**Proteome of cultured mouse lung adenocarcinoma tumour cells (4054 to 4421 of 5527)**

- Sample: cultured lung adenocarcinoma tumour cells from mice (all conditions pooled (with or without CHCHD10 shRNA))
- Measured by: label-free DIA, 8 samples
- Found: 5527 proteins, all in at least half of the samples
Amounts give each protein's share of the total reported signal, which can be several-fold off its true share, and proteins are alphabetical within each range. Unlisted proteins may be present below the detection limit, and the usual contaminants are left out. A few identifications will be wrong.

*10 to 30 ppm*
- Aar2
- Abcb1a
- Agk
- Ajuba
- Ak6
- Ankrd11
- Arhgap19
- Arl6
- Atp11b
- Bap1
- Bckdhb
- Bsdc1
- Btrc
- Cc2d1b
- Coq3
- Cpd
- Cpe
- Cyp2s1
- Dpcd
- Dusp3
- Edem2
- Eefsec
- Exoc6
- Fanci
- Fbxl8
- Fbxw4
- Fis1
- Fnip1
- Foxo1
- Gatb
- Ggps1
- Golga1
- Gpat4
- Hspb8
- Kdm4b
- Kif1c
- Klhl2
- Limk2
- Maz
- Med17
- Mid1
- Mpp7
- Mrpl38
- Myo9b
- Nanp
- Ndufa4
- Nepro
- Net1
- Nfkbib
- Nhp2
- Npat
- Nt5e
- Pcca
- Pcgf5
- Peak1
- Pop4
- Ppih
- Uncharacterized protein C9orf40 homolog (Q8VCE4)
- Qser1
- Ralgapa2
- Rbms2
- Rere
- Rnf128
- Rnf220
- Rpl36a
- Rsrp1
- Sh3d19
- Shroom2
- Slc30a6
- Smcr8
- Smg6
- Spdl1
- Spin1
- Ssh3
- Stat1
- Stat6
- Strn
- Taf2
- Tbc1d9b
- Thada
- Tmem176b
- Trim35
- Tsc2
- Tspo
- Tsr3
- Ttf1
- Ubr1
- Usp38
- Wdr59
- Xrcc4
- Zcchc9
- Zfand3
- Zfpm2
- Znf148
- Znf513

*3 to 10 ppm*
- Abcc3
- Abhd5
- Actr5
- Actr8
- Adprs
- Aff4
- Agap1
- Aimp2
- Aldh5a1
- Ampd3
- Anxa10
- Ap4b1
- Apaf1
- Arid4b
- As3mt
- Asap1
- Atn1
- Atp11c
- Atp6v0a2
- Atxn1l
- Banf1
- Bckdha
- Bclaf3
- Bmi1
- Brd1
- Camk1d
- Camsap2
- Casc3
- Cbr3
- Ccdc127
- Ccdc186
- Ccdc90b
- Ccn2
- Ccnh
- Cd209e
- Cdc42bpa
- Cdin1
- Cdk17
- Cenpo
- Cep63
- Chmp1b2
- Chmp4c
- Chmp7
- Cinp
- Cmip
- Cnnm4
- Cnot6l
- Cnot7
- Cog7
- Coq5
- Cox16
- D17h6s53e
- Dab2ip
- Dgkz
- Dhrs7
- Dlg5
- Dnaaf2
- Dock11
- Dsg2
- Dsn1
- E2f4
- Ebp
- Ecd
- Evi5
- Exosc6
- Fbf1
- Fbxo3
- Fgfr1op2
- Fmn1
- Fmnl1
- Galnt3
- Gcc1
- Gkap1
- Gmpr2
- Gripap1
- Grn
- Gstk1
- H2bc26/H2bu2
- Helz
- Helz2
- Hmgcl
- Hook1
- Htatip2
- Iap
- Ibtk
- Ifih1
- Ift43
- Ilvbl
- Inava
- Ino80b
- Ints12
- Ireb2
- Isca2
- Itsn1
- Kansl2
- Kbtbd11
- Kctd5
- Kdm5a
- Kif13a
- Klhl22
- Kmt2a
- L3hypdh
- L3mbtl2
- Ldlrap1
- Leng8
- Lpgat1
- Lrba
- Lrch4
- Lrrc8d
- Lss
- Ltbp1
- Lyn
- Lyplal1
- Mafk
- Map3k3
- Map3k7
- Mapk11
- Mboat7
- Med22
- Mgat2
- Mgme1
- Mical3
- Mindy3
- Mink1
- Mlxip
- Mms22l
- Mocs2
- Mogs
- Mpc2
- Mpg
- Mrpl44
- Mrps15
- Mrps26
- Mtfr1l
- Mthfsd
- Mtmr12
- Mtr
- Mvd
- Mycbp2
- Myzap
- Nadk
- Nav1
- Ncln
- Ncoa6
- Ndufaf5
- Ndufs7
- Nek6
- Neo1
- Nf2
- Nipsnap1
- Nipsnap3b
- Nkiras2
- Nkrf
- Nrm
- Nsdhl
- Nsrp1
- Nsun5
- Ntpcr
- Os9
- Osbpl8
- Pabpn1
- Pacsin3
- Pank2
- Pank3
- Pcyt2
- Pdcl
- Pex11b
- Pgm5
- Phf2
- Pigt
- Pigx
- Pikfyve
- Pip4p2
- Pla2g6
- Plcg2
- Plekha6
- Plxna1
- Pnpla6
- Pot1
- Ppox
- Prdm10
- Prkar1b
- Prkca
- Prkd3
- Psmd10
- Ptpra
- Ptprb
- Qtrt2
- Rab6b
- Rad17
- Ramac
- Rbck1
- Rbfox2
- Rbm28
- Rbm45
- Rbsn
- Rc3h1
- Rdh14
- Recql
- Rfx1
- Rhob
- Rhpn2
- Rin2
- Romo1
- Rtkn2
- Sash1
- Sdf2
- Sh3bp2
- Sh3bp5l
- Shoc2
- Shq1
- Sipa1l2
- Sirt1
- Ska2
- Slc25a22
- Smarcd3
- Snap23
- Snf8
- Sord
- Spg11
- Spg7
- Spint2
- Spry4
- Sra1
- Stat3
- Stx6
- Sufu
- Surf2
- Syne1
- Taf7
- Tamm41
- Tapt1
- Tbc1d13
- Tbc1d31
- Tbpl1
- Tead3
- Thbd
- Tiam2
- Tjap1
- Tln2
- Tmed2
- Tmem126b
- Tmem63a
- Tpbg
- Traf7
- Trappc5
- Trim3
- Trim59
- Tsc1
- Tsfm
- Ttc38
- Uimc1
- Vcpkmt
- Vps33b
- Wac
- Wasf1
- Wdr35
- Wee1
- Yeats2
- Zc3h13
- Zcchc4
- Zdhhc18
- Zfp292
- Zfp36l2
- Zfpl1
- Zfx
- Zmym4
- Znf609
- Znf687
- Znf827
- Znf830
- Znhit2
- Zyg11b